MKK1 Mitogen-activated protein kinase kinase 1 in Oryza sativa [Q5QN75]

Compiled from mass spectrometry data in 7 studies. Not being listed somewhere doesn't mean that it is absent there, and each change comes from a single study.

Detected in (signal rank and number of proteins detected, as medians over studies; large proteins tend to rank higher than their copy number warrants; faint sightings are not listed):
• seedling; no. 1200 of 4200 (1 study)
• seed; no. 1500 of 6000 (1 study)
• leaf (Oryza sativa with Magnaporthe oryzae); no. 1000 of 2300 (1 study)
• leaf; no. 1600 of 6200 (5 studies, 970 to 2900)
• shoot (Oryza sativa with Rhizoctonia solani); no. 2100 of 4300 (1 study)
• shoot; no. 2100 of 4300 (1 study)